Haloferax volcanii atpI A-type ATP synthase subunit I

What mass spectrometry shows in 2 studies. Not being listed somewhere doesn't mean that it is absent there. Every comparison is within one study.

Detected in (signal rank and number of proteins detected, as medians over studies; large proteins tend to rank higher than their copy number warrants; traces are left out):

* cultured cells  #150 of 2200 (1 study)

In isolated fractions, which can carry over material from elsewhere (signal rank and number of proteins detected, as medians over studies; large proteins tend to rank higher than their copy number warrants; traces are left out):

* cultured cells, membranes  #84 of 2200 (1 study)
* cultured cells, soluble fraction  #550 of 2200 (1 study)